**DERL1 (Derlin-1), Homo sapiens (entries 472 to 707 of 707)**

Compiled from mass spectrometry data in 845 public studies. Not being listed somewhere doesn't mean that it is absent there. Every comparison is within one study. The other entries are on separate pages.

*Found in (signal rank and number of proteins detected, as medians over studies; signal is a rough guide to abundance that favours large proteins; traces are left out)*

- 1BR3-hTERT cells	no. 4600 of 7400 (1 study)
- hESC-derived organoids	no. 4600 of 7200 (1 study)
- pancreatic neuroendocrine neoplasm	no. 4600 of 7000 (1 study)
- midbrain organoids	no. 4400 of 6300 (1 study)
- LS1034 cells	no. 4900 of 7900 (1 study)
- hippocampal graft (Homo sapiens with Mus musculus)	no. 4900 of 7600 (1 study)
- cultured breast cell line	no. 4700 of 6900 (1 study)
- Flp-In 293 cells	no. 5100 of 7700 (1 study)
- SEM cells	no. 5300 of 8100 (1 study)
- embryoid bodies	no. 5800 of 9500 (1 study)
- NALM-6 cells	no. 5400 of 8100 (1 study)

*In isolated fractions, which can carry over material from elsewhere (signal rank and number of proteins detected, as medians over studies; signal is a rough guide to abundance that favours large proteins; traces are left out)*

- SK-BR-3 cells, membranes	no. 180 of 2500 (1 study)
- myeloma plasma cells, cell surface	no. 200 of 2000 (1 study)
- RPMI 8226 cells, cell surface	no. 350 of 2900 (2 studies, 320 to 380)
- lung adenocarcinoma cell lines, membranes	no. 310 of 2200 (1 study)
- myeloma cell lines, cell surface	no. 190 of 850 (1 study)
- ARH-77 cells, cell surface	no. 340 of 2500 (1 study)
- P493-6 cells, membranes	no. 410 of 2700 (1 study)
- THP-1 macrophages, lipid droplets	no. 310 of 1600 (1 study)
- Jurkat cells, SMA-resistant membranes	no. 300 of 1500 (1 study)
- SHEP21N cells, membranes	no. 460 of 3200 (1 study)
- U2OS cells, nucleus	no. 470 of 3100 (1 study)
- SK-N-AS cells, plasma membrane	no. 570 of 4400 (1 study)
- NB-EBC1 cells, plasma membrane	no. 640 of 5000 (1 study)
- MM.1S cells, cell surface	no. 490 of 2900 (1 study)
- glioblastoma cells, mitochondria-associated membranes	no. 820 of 7500 (1 study)
- SH-SY5Y cells, extracellular neuromelanin-like granules	no. 420 of 1900 (1 study)
- AMO-1 cells, cell surface	no. 500 of 2600 (1 study)
- dermal fibroblasts, extracellular matrix	no. 370 of 1400 (1 study)
- HEK293F cells, sucrose cushion pellet	no. 440 of 2000 (1 study)
- U2OS cells, mitochondrial membranes	no. 600 of 3600 (1 study)
- L363 cells, cell surface	no. 560 of 3000 (1 study)
- K562 cells, mitochondria insoluble fraction	no. 550 of 2700 (1 study)
- HEK293 cells, polysome fractions 9-10	no. 610 of 2900 (1 study)
- HEK293 cells, mitochondria	no. 970 of 7000 (2 studies, 410 to 1500)
- HEK293T cells, mitochondria	no. 620 of 2800 (2 studies, 600 to 630)
- U2OS cells, mitochondria-enriched membranes	no. 760 of 3900 (1 study)
- HCT116 cells, nucleus	no. 850 of 4700 (1 study)
- PNT2 cells, membranes	no. 690 of 3000 (1 study)
- foreskin fibroblasts, cytoplasm	no. 960 of 5900 (1 study)
- BV-173 cells, cell surface	no. 640 of 2500 (1 study)
- rhabdomyosarcoma cells, membranes	no. 860 of 4500 (1 study)
- RS4;11 cells, cell surface	no. 660 of 2600 (1 study)
- U2OS cells, microtubule-enriched residue	no. 700 of 2800 (1 study)
- SUP-B15 cells, cell surface	no. 640 of 2300 (1 study)
- KG-1a cells, SMA-resistant membranes	no. 710 of 2700 (1 study)
- myoblasts, membranes	no. 760 of 3000 (1 study)
- HEK293F cells, microsomes	no. 820 of 3500 (1 study)
- induced pluripotent stem cells, mitochondria-enriched membranes	no. 810 of 3300 (1 study)
- SEM cells, cell surface	no. 710 of 2400 (1 study)
- 16HBE14o- cells, microvesicles	no. 910 of 3800 (1 study)
- A549 cells, early endosomes (Homo sapiens with Influenza A virus)	no. 1300 of 7400 (1 study)
- foreskin fibroblasts, nucleus	no. 1000 of 4500 (1 study)
- MRC-5 cells, membranes	no. 800 of 2800 (1 study)
- HEK293T cells, REEP5-positive ER membrane vesicles	no. 930 of 3700 (1 study)
- U2OS cells, chromatin	no. 1000 of 4400 (2 studies, 580 to 1500)
- neuroblastoma xenograft, plasma membrane	no. 1000 of 4400 (1 study)
- A549 cells, late endosomes (Homo sapiens with Influenza A virus)	no. 1300 of 7200 (1 study)
- NGP cells, plasma membrane	no. 1200 of 5500 (1 study)
- PC-3 cells, membranes	no. 1100 of 4600 (1 study)
- liver, microsomes	no. 1100 of 3800 (1 study)
- IMR-90 cells, insoluble fraction	no. 1500 of 7300 (1 study)
- engineered vascular tissue, soluble extract	no. 1600 of 8100 (1 study)
- SH-SY5Y cells, plasma membrane	no. 1300 of 4600 (1 study)
- iPSC-derived cardiac fibroblast matrix, decellularized extracellular matrix	no. 1400 of 5700 (1 study)
- IMR-90 cells, soluble fraction	no. 1600 of 7100 (1 study)
- engineered vascular tissue, ECM-enriched extract (guanidine)	no. 1800 of 7800 (1 study)
- SK-N-BE(2)-C cells, plasma membrane	no. 1500 of 4900 (1 study)
- metastatic melanoma tissue, extracellular vesicles	no. 1700 of 6000 (1 study)

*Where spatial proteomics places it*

- endoplasmic reticulum	HEK293 cells, THP-1 cells, iNeurons
- endoplasmic reticulum, including peroxisome	U251 cells
- plasma membrane (UniProt gives endoplasmic reticulum)	A549 cells

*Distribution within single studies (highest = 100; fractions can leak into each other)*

- HCC1954 cells 100, SK-BR-3 cells 96, HCC1569 cells 82, LCC2 cells 78, down to HCC1187 cells 28
- HCC1419 cells 100, HCC38 cells 61, MDA-MB-157 cells 60, MCF7 cells 52, down to T47D cells 30
- HCC2157 cells 100, BT-549 cells 57, HCC1599 cells 55, MDA-MB-453 cells 44, down to SUM185PE cells 24
- hepatocytes 100, hepatic stellate cells 36, liver sinusoidal endothelial cells 26, Kupffer cells 9
- HT-29 cells 100, RKO cells 66, induced pluripotent stem cells 35
- BV-173 cells cell surface 100, TOM-1 cells cell surface 98, RS4;11 cells cell surface 92, SUP-B15 cells cell surface 85, down to KOPN-8 cells cell surface 22
- MOLM-13 cells 100, KG-1 cells 85, KG-1a cells 81, HEL92.1.7 cells 75, down to NB4 cells 20
- SH-4 cells 100, SK-MEL-3 cells 95, RPMI-7951 cells 93, G-361 cells 72, down to A375 cells 30
- TALL-104 cells 100, A3 cells 60, COG-LL-356h cells 55, COG-LL-355h cells 54, down to COG-LL-319h cells 15
- TT cells 100, SU.86.86 cells 55, KYSE-270 cells 36, COR-L24 cells 20
- SK-BR-3 cells membranes 100, PNT2 cells membranes 36, Caco-2 cells membranes 15
- CAL-33 cells 100, SK-N-AS cells 78, Jurkat cells 61, HEK293T cells 32
- HuH-1 cells 100, SNU-182 cells 74, PH5CH hepatocytes 66, PLC/PRF/5 cells 50, down to HLF cells 19
- MCF7 cells 100, LPS141 cells 55, A431 cells 46, NCI-H2030 cells 38, down to SK-MEL-147 cells 20
- MCF7 cells 100, U2OS cells 60, RKO cells 22, A549 cells 18, down to K562 cells 2
- HuH-1 cells 100, SNU-182 cells 74, PH5CH cells 65, PH5CM-LTb1 cells 65, down to HLF cells 18
- KURAMOCHI cells 100, JHOC-5 cells 50, OVSAHO cells 47, NIH:OVCAR-3 cells 46, down to A2780 cells 27
- gastric tumor tissue 100, gastric tumor stroma 48, gastric tumor tissue immune cells 46
- fractions of HEK293T cells: REEP5-positive ER membrane vesicles 100, microsomes 17, whole 9
- fractions of HEK293T cells: SEC61b-positive ER membrane vesicles 100, microsomes 17, whole 8
- fractions of MDA-MB-231 cells: large extracellular vesicles 100, motile vesicles 96, blebbisomes 51, small extracellular vesicles 7

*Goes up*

- human A1847 ovarian cancer cells | thalidomide-degrader-resistant vs parental | 1.9-fold (n=4)
- BRAF-inhibitor-resistant human A375R melanoma cells selected with PLX4032 vs human A375 melanoma cells | BRAF-inhibitor-resistant A375R vs parental A375, both DMSO-treated | 2-fold (n=4)
- adrenal gland tissue from children | adrenocortical tumour vs normal adrenal tissue | 1.9-fold (n=32)
- human ASC/TERT1 adipose-derived mesenchymal stem cells carrying an empty vector | osteogenic induction for 14 days vs growth medium (day 0), mock control cells | 1.9-fold (n=3)
- human bone marrow-derived mesenchymal stromal cells expanded in culture | adipogenic differentiation (14 days) vs undifferentiated | 2-fold (n=5)
- surgically resected breast tissue from patients with triple-negative breast cancer | triple-negative breast tumor vs matched adjacent non-tumor tissue | 2.3-fold (n=9)
- brain microvessels isolated from post-mortem human cortex | development group (neonates and infants) vs children and adults | 2-fold (n=10)
- primary chronic lymphocytic leukemia B cells from peripheral blood of patients, cultured ex vivo | 96 h after BCR stimulation vs before stimulation | 2.7-fold (n=6)
- cultured human cells (FamC set) | Torin plus ATR inhibitor vs Torin alone | 1.5-fold (n=4)
- pan-cytokeratin-positive keratinocytes laser-microdissected from FFPE skin biopsies of people | DRESS vs healthy skin | 1.7-fold (n=5)
- pan-cytokeratin-positive keratinocytes laser-microdissected from FFPE skin biopsies of people | toxic epidermal necrolysis vs healthy skin | 2.2-fold (n=5)
- esophageal biopsies from humans | Barrett's esophagus vs normal esophagus | 1.9-fold (n=5)
- laser-microdissected epithelial cells from human fallopian tube lesions and high-grade serous carcinoma | invasive carcinoma vs FOXJ1-negative epithelium | 1.7-fold (n=6)
- human HEK293T cells | chronic heat stress 39 °C for 4 days vs 37 °C, wild type | 1.6-fold (n=3)
- human HEK293T cells | MG132 vs DMSO in cysteine-free medium | 2-fold (n=4)
- human HEK293T cells | MLN4924 vs DMSO in cysteine-free medium | 2-fold (n=4)
- 3D spheroids of primary human hepatocytes | serum-free substitute vs fetal bovine serum at seeding, 3 weeks culture | 1.8-fold (n=4)
- human HFF-1 foreskin fibroblasts | HCMV infection (72 h) vs mock, in wild-type cells | 1.9-fold (n=4)
- human HFF-1 foreskin fibroblasts | HCMV infection (48 h) vs mock, in ZAP knockout cells | 2.1-fold (n=4)
- human HFF-1 foreskin fibroblasts | HCMV infection (72 h) vs mock, in ZAP knockout cells | 2.1-fold (n=4)
- human HT-29 colorectal adenocarcinoma cells | 50 µM mitragynine (24 h) vs DMSO vehicle | 1.8-fold (n=5)
- proliferative early-passage human IMR90 lung fibroblasts | hydrogen peroxide (2 h, lysed 24 h later) vs untreated | 1.6-fold (n=3)
- H9 human embryonic stem cells differentiating into induced neurons by NGN2 induction | day 12 vs day 0 of neuronal differentiation | 1.3-fold (n=2)
- laser-microdissected inner epidermis (excluding stratum corneum) of human skin biopsies | lesional vs non-lesional skin of psoriasis patients | 1.7-fold (n=8)
- laser-microdissected inner epidermis (excluding stratum corneum) of human skin biopsies | lesional psoriasis skin vs healthy control skin | 1.9-fold (n=8)
- intestinal biopsies (ileum or colon) from newly diagnosed, treatment-naive patients and healthy controls | Crohn's disease vs healthy control | 1.9-fold (n=67)
- human KOLF2.1J iPSCs differentiated into neurons in culture | day 7 of neuronal differentiation vs undifferentiated iPSCs | 1.9-fold (n=5)
- human Ff-I01 iPSCs differentiated into hepatocyte-like cells in 2D culture | day 4 of differentiation vs day 0 iPSCs | 2.8-fold (n=2)
- human Ff-I01 iPSCs differentiated into hepatocyte-like cells in 2D culture | day 7 of differentiation vs day 0 iPSCs | 4.2-fold (n=3)
- human Ff-I01 iPSCs differentiated into hepatocyte-like cells in 2D culture | day 9 of differentiation vs day 0 iPSCs | 3.5-fold (n=3)
- human Ff-I01 iPSCs differentiated into hepatocyte-like cells in 2D culture | day 11 of differentiation vs day 0 iPSCs | 3.8-fold (n=3); this study has 3 more such comparisons
- lysosomes isolated by Lyso-IP from human K562 CRISPRi cells (total lysosomal extract) | ATP6V1E1 knockdown vs non-targeting control | 1.6-fold (n=3)
- immortalized human KM155C25 skeletal muscle satellite cells | differentiation day 4 (96 h) vs proliferating myoblasts (day -1) | 1.3-fold (n=3)
- human LNCaP cells grown in charcoal-stripped serum medium | 10 nM R1881 vs ethanol vehicle | 2.2-fold (n=3)
- human LNCaP cells | compound T (48 h) vs DMSO | 1.7-fold (n=3)
- lung tissue of non-small cell lung cancer patients | lung tumor vs normal tumor-adjacent tissue | 1.6-fold (n=25)
- membrane proteins from human lung adenocarcinoma cell lines | CL1-5 cell line vs CL1-0 cell line | 1.8-fold (n=3)
- human MCF10A cells | TGF-β1 (10 days) vs untreated | 1.6-fold (n=2)
- human MCF7 breast cancer cells | tamoxifen-resistant (TAMR) cells with 4-hydroxytamoxifen vs parental cells in normal medium | 1.6-fold (n=3)
- human MDA-MB-231 breast cancer cells | WEHI-092 (6 h) vs DMSO | 1.9-fold (n=5)
- primary human myotubes differentiated in culture from skeletal muscle myoblasts in serum-free medium | day 10 vs day 1 of differentiation, with IGF1 | 1.7-fold (n=4)
- human NCI-H1944 lung adenocarcinoma cells | IFN-γ (48 h) vs no IFN-γ, both with negative control siRNA | 2.2-fold (n=3)
- human pancreatic ductal adenocarcinoma cells | JWJ-01-306 (5 days) vs DMSO | 1.9-fold (n=3)
- human pancreatic ductal adenocarcinoma cells | sotorasib plus JWJ-01-306 vs sotorasib alone (5 days) | 1.6-fold (n=3)
- human PaTu-8902 pancreatic cancer cells | 5 uM brequinar (7 days) vs DMSO | 1.3-fold (n=3)
- human PC3 prostate cancer cells vs human RWPE-1 benign prostate epithelial cells | PC3 prostate cancer cells vs benign RWPE-1 cells, both in MEM | 1.9-fold (n=3)
- human RPE1 cells arrested in G1 with palbociclib | palbociclib alone (enlarged) vs palbociclib plus Torin1 for 6 days | 1.8-fold (n=3)
- in vitro differentiated human SGBS adipocytes | 10 µM TBBPA vs DMSO (8 days) | 2.5-fold (n=4)
- in vitro differentiated human SGBS adipocytes | 10 µM TCBPA vs DMSO (8 days) | 1.6-fold (n=4)
- human SH-SY5Y neuroblastoma cells | FT671 vs DMSO, undifferentiated | 1.8-fold (n=3)
- human SH-SY5Y neuroblastoma cells | retinoic acid in 10% FBS for 6 days vs undifferentiated | 2.5-fold (n=3)
- human SH-SY5Y neuroblastoma cells | differentiation for 10 days vs undifferentiated, wild type | 1.5-fold (n=3)
- PMA-differentiated human THP-1 macrophages vs human THP-1 cells | PMA-differentiated M0 macrophages vs undifferentiated THP-1 monocytes | 1.9-fold (n=3)
- human U1 promonocytic cells latently infected with HIV-1 | DON plus prostratin vs untreated | 2.5-fold (n=3)
- human U-2 OS osteosarcoma cells | CPSF6 knockdown vs non-silencing control, both at 37 °C | 2-fold (n=4)
- human U-2 OS osteosarcoma cells | CPSF6 knockdown vs non-silencing control, both at 32 °C | 2.3-fold (n=4)
- human U-2 OS osteosarcoma cells | CPSF6 knockdown vs non-silencing control, both at 39 °C | 2.5-fold (n=4)
- human U937 promonocytic cells | DON plus prostratin vs untreated | 1.8-fold (n=3)
- human VCaP prostate cancer cells after 2 days in hormone-deprived medium | 1 nM R1881 for 28 h vs DMSO | 1.7-fold (n=3)

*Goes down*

- migrasomes purified from human 786-O renal carcinoma cells | ITM2B knockdown vs control | 1.7-fold (n=3)
- primary human brain astrocytes cultured from healthy cortical tissue | SARS-CoV-2 infection vs mock | 1.3-fold (n=3)
- chromatin fraction of human BLaER1 cells | 24 h after induction vs uninduced, both DMSO vehicle | 1.6-fold (n=3)
- primary normal human bronchial epithelial cells (NHBE) grown in culture | DZNep vs vehicle, mock-infected | 2-fold (n=6)
- cultured human cells (FamC set) | Torin vs DMSO | 1.4-fold (n=4)
- human HCT116 cells | indisulam (24 h) vs DMSO | 2.3-fold (n=6)
- human iPSC-derived NGN2-induced glial-free excitatory neurons (igNeurons) differentiated from iPSCs | day 40 neurons vs undifferentiated iPSCs | 1.8-fold (n=3)
- human induced pluripotent stem cells 201B7 vs human dermal fibroblasts HDF1388 in culture | iPSC 201B7 vs parental dermal fibroblasts | 2.7-fold (n=3)
- human LNCaP prostate cancer cells vs human RWPE-1 benign prostate epithelial cells | LNCaP prostate cancer cells vs benign RWPE-1 cells, both in MEM | 2-fold (n=3)
- human MDA-MB-231 triple-negative breast cancer cells | cisplatin-resistant vs cisplatin-sensitive | 1.5-fold (n=3)
- human MDA-MB-231 breast cancer cells vs human MCF-10A breast epithelial cells | MDA-MB-231 triple-negative breast cancer cells vs non-tumorigenic MCF-10A cells | 1.6-fold (n=9)
- primary human monocyte-derived macrophages differentiated in vitro from blood CD14+ monocytes | M2c (M-CSF, then IL-10) vs M1 (GM-CSF, then LPS and IFN-γ) | 2.6-fold (n=4)
- proteinase K-resistant amyloid-enriched pellet from human RT4 bladder cancer cells | formic acid vs water resuspension of the pellet | 2.6-fold (n=3)
- human SUM159 breast cancer cells | MZ1-resistant vs parental | 4-fold (n=4)
- human U251 glioblastoma cells under continuous temozolomide treatment | temozolomide for 3 days vs untreated | 1.6-fold (n=5)
- human U251 glioblastoma cells under continuous temozolomide treatment | temozolomide for 6 days vs untreated | 1.9-fold (n=5)
- human U251 glioblastoma cells under continuous temozolomide treatment | temozolomide for 10 days vs untreated | 1.8-fold (n=5)

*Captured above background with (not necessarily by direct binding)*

- anti-HA pull-downs from human A375 melanoma cells | HA-EDEM2 pull-down vs empty vector pull-down | 94-fold (n=3)
- anti-HA pull-downs from human A549 cells constitutively expressing HA-tagged proteins | HA-ATL3 pull-down vs HA tag alone, mock-infected | quantified only in ATL3 mock (n=4)
- anti-HA pull-downs from human A549 cells constitutively expressing HA-tagged proteins | HA-ATL3 pull-down vs HA tag alone, dengue virus 2 infected | 3.4-fold (n=4)
- anti-HA pull-downs from human A549 cells expressing HA-tagged viral proteins | HA-SARS-CoV-2 NSP6 pull-down vs control pull-down | 7-fold (n=4)
- anti-HA pull-downs of ER-enriched post-mitochondrial fractions from human A549 cells | calnexin-HA pull-down vs untagged-cell pull-down, mock-infected | quantified only in CNX-HA mock (n=6)
- anti-V5 pull-downs from human A549 cells expressing doxycycline-induced V5-tagged proteins | V5-FFAR2 pull-down vs V5-EGFP pull-down, both after IFNα | quantified only in FFAR2 IFN (n=3)
- anti-FLAG pull-downs from human AC16 cardiomyocytes | FLAG-PLIN5 pull-down vs FLAG-β-Gal pull-down | 2.7-fold (n=3)
- streptavidin pull-downs of mitochondrial fractions from human cultured cells expressing TurboID (BF) fusions | NDUFA9 pull-down vs mitochondrial-targeted control, empty vector, DMSO | quantified only in NDUFA9 empty DMSO (n=3)
- streptavidin pull-downs of mitochondrial fractions from human cultured cells expressing TurboID (BF) fusions | ATP5A pull-down vs mitochondrial-targeted control, empty vector, DMSO | quantified only in ATP5A empty DMSO (n=3)
- neutravidin pull-downs of clicked probe-labeled proteins from human epithelial cancer cells | x-alk-IAA probe with UV vs DMSO vehicle | 4.2-fold (n=4)
- neutravidin pull-downs of clicked probe-labeled proteins from human epithelial cancer cells | x-alk-IAA probe with UV vs without UV | 4.7-fold (n=4)
- anti-FLAG pull-downs from human HaCaT keratinocytes expressing FLAG-tagged dengue virus envelope protein | wild-type envelope pull-down vs control pull-down | 7.6-fold (n=3)
- anti-FLAG pull-downs from human HaCaT keratinocytes expressing FLAG-tagged dengue virus envelope protein | E273T envelope pull-down vs control pull-down | 11-fold (n=3)
- GFP-Trap pull-downs from human HEK-293 T-REx Flp-In cells | GFP-METTL9 pull-down vs GFP alone | quantified only in GFP-METTL9 (n=3)
- probe-labelled, click-enriched proteins from human HEK293T cells overexpressing ZDHHC20 | ZDHHC20(Y181G) vs wild-type ZDHHC20, both labelled with 18-Bz probe | 5.4-fold (n=4)
- probe-labelled, click-enriched proteins from human HEK293T cells overexpressing ZDHHC7 | ZDHHC7(L57G) vs wild-type ZDHHC7, both labelled with 20-Bz probe | 2-fold (n=4)
- GFP-Trap pull-downs from human HEK293T cells transiently expressing split-Venus constructs | ARL6IP1 homodimer (V1-ARL6IP1/V2-ARL6IP1) pull-down vs Venus control | 3.8-fold (n=3)
- GFP-Trap pull-downs from human HEK293T cells transiently expressing split-Venus constructs | ARL6IP1-FAM134B heterodimer (V1-ARL6IP1/V2-FAM134B) pull-down vs Venus control | 3.6-fold (n=3)
- Af1521 macrodomain pull-downs from human HEK293T cells expressing YFP-PARP14 vs empty control-bead pull-downs from human HEK293T cells expressing YFP-PARP14 | Af1521 beads vs empty beads, with macrodomain 1 mutant PARP14 expressed | quantified only in MD1 Af1521 (n=5, technical repeats)
- anti-FLAG pull-downs from human HEK293T cells co-expressing PLD3 and FICD | PLD3-FLAG pull-down vs untagged PLD3 control | 12-fold (n=3)
- anti-myc pull-downs from human HEK293T cells | EMC1-myc (Bpa variants) pull-down vs empty vector control | 2.9-fold (n=4)
- human HEK293T cells expressing EMC3-mScarlet epitope-tag constructs | ER-tag anti-HA IP vs control-tag IP | quantified only in ER IP (n=3)
- WEL028 probe streptavidin pull-downs from human HL-60 cells differentiated towards macrophages with PMA (16 nM, 48 h) | WEL028 (1 µM, 48 h) probe pull-down vs DMSO vehicle, FES S700C knock-in | quantified only in S700C WEL028 (n=3)
- anti-HA pull-downs from human Huh7.5 hepatoma cells | HA-tagged VCP pull-down vs empty-vector control pull-down, mock-infected | quantified only in VCP mock (n=5)
- anti-GFP pull-downs from human MCF-7 cells overexpressing GFP-tagged proteins vs anti-GFP pull-downs from human MCF-7 cells overexpressing GFP | GFP-TSPN6 pull-down vs GFP alone | 13-fold (n=4)
- anti-FLAG pull-downs from human MDA-MB-231 cells | Flag-UBL3 pull-down vs Flag-UBL3 C113/114A mutant pull-down | 5.1-fold (n=3)
- avidin pull-downs of clicked proteomes from human MDA-MB-468 breast cancer cells | STA-181 probe vs DMSO | 4.2-fold (n=4)
- streptavidin pull-downs of biotinylated proteins from human MRC-5/hTERT lung fibroblasts expressing TurboID fusions | IFNAR2-TurboID vs Lyn11-GFP-TurboID, no IFN-α2 | 9.1-fold (n=3)
- streptavidin pull-downs of biotinylated proteins from human MRC-5/hTERT lung fibroblasts expressing TurboID fusions | IFNAR2-TurboID vs Lyn11-GFP-TurboID, both with IFN-α2 for 60 min | 7.1-fold (n=3)
- streptavidin pull-downs from human cells with doxycycline-induced NRAS Q61R expression after 14 days of senescence induction | 673A-MA probe pull-down vs DMSO no-probe control | 5.4-fold (n=4)
- probe-labelled, click-enriched proteins from human PANC-1 cells overexpressing ZDHHC15 | ZDHHC15(Y184G) vs wild-type ZDHHC15, both labelled with 20-cPr probe | 2.1-fold (n=4)
- probe-labelled, click-enriched proteins from human PANC-1 cells overexpressing ZDHHC20 | ZDHHC20(Y181G) vs wild-type ZDHHC20, both labelled with 18-Bz probe | 2.5-fold (n=4)
- streptavidin pull-downs from human RAMOS cells labelled in cells with an alkyne probe | probe 12 pull-down vs DMSO | 6.4-fold (n=3)
- streptavidin-enriched proteins from human SJSA-1 cells photo-crosslinked with clickable probes | probe 1 vs Navtemadlin alone without probe | quantified only in Probe 1 (n=4)
- streptavidin-enriched proteins from human SJSA-1 cells photo-crosslinked with clickable probes | probe 2 vs Navtemadlin alone without probe | quantified only in Probe 2 (n=4)
- streptavidin-type (NeutrAvidin) enrichment of probe-labelled proteins from human SJSA-1 cells | OB-b3 probe vs parent compound OB-b alone | quantified only in probe (n=4)
- biotin-neutravidin enrichments of photo-crosslinked, clicked proteins from human SJSA-1 osteosarcoma cells | probe PP-2 vs parent compound without probe | quantified only in probe (n=4)
- anti-GFP nanobody pull-downs from nuclear extracts of human U2OS cells | YFP-PML pull-down vs wild-type control pull-down, both untreated | quantified only in YFP-PML untreated (n=4)
- anti-GFP nanobody pull-downs from nuclear extracts of human U2OS cells | YFP-PML pull-down vs wild-type control pull-down, both treated with 1 uM arsenic for 2 h | quantified only in YFP-PML arsenic (n=4)
- immunoprecipitates from human U2OS cells | anti-SUMO2/3 IP vs control IgG IP, in SENP3 knockout cells | quantified only in KO SUMO2/3 IP (n=3)
- anti-GFP pull-downs from human U2OS cells | GFP-VPS4a pull-down vs GFP control pull-down | quantified only in VPS4a bait (n=3)
- streptavidin pull-downs of biotinylated proteins from human U87-MG cells expressing doxycycline-induced MX2 constructs with TurboID | MX2-TurboID fusion vs TurboID released from MX2 (T2A control), no interferon | 3-fold (n=4)
- streptavidin pull-downs of biotinylated proteins from human U87-MG cells expressing doxycycline-induced MX2 constructs with TurboID | MX2-TurboID fusion vs TurboID released from MX2 (T2A control), both infected with HSV-1 | 2.6-fold (n=4)
- anti-Cav-1 pull-downs from human XG-21 myeloma cells vs anti-IgG isotype control pull-downs from human XG-21 myeloma cells | Cav-1 pull-down vs IgG isotype control pull-down | quantified only in Cav-1 IP (n=5)

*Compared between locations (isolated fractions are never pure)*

- Homo sapiens | primary adipocytes vs stromal vascular fraction | 1.6-fold higher (n=7)
- Homo sapiens | blood outgrowth endothelial cells vs umbilical vein endothelial cells, both untreated | 1.9-fold higher (n=3)
- extracellular vesicles isolated by density gradient from postmortem brain tissue of individuals with Alzheimer's disease | density fraction 7 (mitochondria-enriched EVs) vs fraction 4 (endo-lysosomal-enriched EVs) | 1.6-fold higher (n=8)
- Homo sapiens CD4+ T cells | membrane/organelle fraction vs cytosol, resting cells | 33-fold higher (n=3)
- Homo sapiens | tumor cell regions vs cancer-associated fibroblast regions | 2.1-fold higher (n=3)
- human HEK293T cells expressing cleavable epitope-tagged REEP5 | microsomes vs cell lysate | 1.7-fold higher (n=3)
- Homo sapiens | hepatic stellate cells vs hepatocytes | 2.6-fold lower (n=3)
- Homo sapiens | HepG2 cells vs PH5CH hepatocytes | 2.6-fold lower (n=3)
- Homo sapiens | HLE cells vs PH5CH hepatocytes | 2.8-fold lower (n=3)
- Homo sapiens | HT-29 cells vs iPSCs | 2.9-fold higher (n=3)
- Homo sapiens | KURAMOCHI vs OVSAHO cells | 2.1-fold higher (n=6)
- Homo sapiens | KURAMOCHI vs NIHOVCAR3 cells | 2.1-fold higher (n=6)
- Homo sapiens | KURAMOCHI vs CAOV3 cells | 2.2-fold higher (n=6)
- Homo sapiens | liver sinusoidal endothelial cells vs hepatocytes | 3.8-fold lower (n=3)
- Homo sapiens | MCF-7 vs HEK293 cells | 6.1-fold higher (n=3)
- extracellular vesicles from human MDA-MB-231 breast cancer cells | MoVes vs small EVs | 15-fold higher (n=3)
- Homo sapiens | hSYN1::dTomato+ neurons vs SOX2::EGFP+ progenitors at day 60 | 1.3-fold higher (n=3)
- Homo sapiens | hSYN1::dTomato+ neurons vs SOX2::EGFP+ progenitors at day 90 | 1.4-fold higher (n=3)
- Homo sapiens | hSYN1::dTomato+ neurons vs SOX2::EGFP+ progenitors at day 120 | 1.8-fold higher (n=3)
- Homo sapiens | RKO cells vs iPSCs | 1.9-fold higher (n=3)
- Homo sapiens cell surface | RS4;11 B-ALL cells vs EBV B lymphoblastoid cells | 2.2-fold higher (n=3)
- Homo sapiens | skull vs pelvis | 1.5-fold lower (n=15)

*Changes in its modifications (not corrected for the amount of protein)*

- S226 phosphorylation (Q9BUN8): human cardiac myocytes (HCM) in culture | 10% serum (10 min) vs untreated | 1.7-fold higher (n=4)